# igbp1 Immunoglobulin (CD79A)-binding protein 1 in Danio rerio [B8JM93]

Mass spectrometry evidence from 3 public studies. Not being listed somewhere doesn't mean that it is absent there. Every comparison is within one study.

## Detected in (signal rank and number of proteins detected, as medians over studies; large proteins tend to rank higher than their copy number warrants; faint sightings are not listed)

- ventricle; no. 1700 of 5000 (1 study)
- atrium; no. 1900 of 5300 (1 study)
- larva; no. 3500 of 6000 (1 study)
- larval trunk; no. 3500 of 5700 (1 study)